CTHT_0017340 Uncharacterized protein in Chaetomium thermophilum [G0S2I4]

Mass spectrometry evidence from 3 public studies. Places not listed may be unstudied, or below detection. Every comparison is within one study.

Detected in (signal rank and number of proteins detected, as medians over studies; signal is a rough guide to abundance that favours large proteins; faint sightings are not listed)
  cultured cells  #190 of 5000 (1 study)
  mycelium  #1200 of 3700 (1 study)

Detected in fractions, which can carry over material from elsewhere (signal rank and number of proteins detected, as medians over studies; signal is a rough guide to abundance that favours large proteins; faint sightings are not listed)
  cultured cells, high-molecular-weight SEC fractions  #280 of 3000 (1 study)